# Proteins co-purifying with FLAG-tagged Vps8C from Tetrahymena thermophila, compared with an untagged control

The ciliate Tetrahymena has lost the HOPS tether but keeps CORVET, a hexameric complex that tethers endosomal membranes, in several variants built from paralogous subunits. Vps8 is the subunit unique to CORVET, and Tetrahymena encodes six copies of it. Here Vps8C was FLAG-tagged at its endogenous locus and pulled down with anti-FLAG beads. Untagged CU428 cells provide the background control.

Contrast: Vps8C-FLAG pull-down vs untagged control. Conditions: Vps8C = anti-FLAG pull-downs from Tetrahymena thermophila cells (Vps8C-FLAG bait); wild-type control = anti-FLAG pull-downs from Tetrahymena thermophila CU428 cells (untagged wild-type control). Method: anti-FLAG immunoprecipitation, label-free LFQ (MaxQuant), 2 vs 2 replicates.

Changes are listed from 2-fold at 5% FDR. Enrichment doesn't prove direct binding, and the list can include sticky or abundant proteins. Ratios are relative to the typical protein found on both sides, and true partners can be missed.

Of 210 proteins compared, 9 were enriched.

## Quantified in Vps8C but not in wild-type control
{"Gene": "TTHERM_01141590", "Protein": "growth factor-beta receptor-associated protein, putative", "Replicates detected": "2/2"}
{"Gene": "TTHERM_01205260", "Protein": "sorting-like protein", "Replicates detected": "2/2"}
{"Gene": "TTHERM_00294740", "Protein": "amine-terminal region protein", "Replicates detected": "2/2"}
{"Gene": "TTHERM_00716100", "Protein": "complex core vacuolar protein", "Replicates detected": "2/2"}
{"Gene": "TTHERM_00410250", "Protein": "sorting protein, putative", "Replicates detected": "2/2"}
{"Gene": "TTHERM_000077749", "Protein": "protein sorting-associated protein", "Replicates detected": "2/2"}
{"Gene": "TTHERM_00052610", "Protein": "Uncharacterized protein", "Replicates detected": "2/2"}
{"Gene": "TTHERM_00323040", "Protein": "nucleotide-binding domain protein", "Replicates detected": "2/2"}
{"Gene": "SKP1", "Protein": "S-phase kinase-associated protein 1 homolog", "Replicates detected": "2/2"}

The bait-specific proteins are dominated by vacuolar protein sorting factors: a class C core vacuolar protein, a sorting-like protein and a TGF-beta receptor-associated (Vps3-family) protein, together consistent with a CORVET assembly. SKP1 and metabolic enzymes such as isocitrate dehydrogenase also appear only with the bait, and these may reflect nonspecific or transient binding rather than complex membership.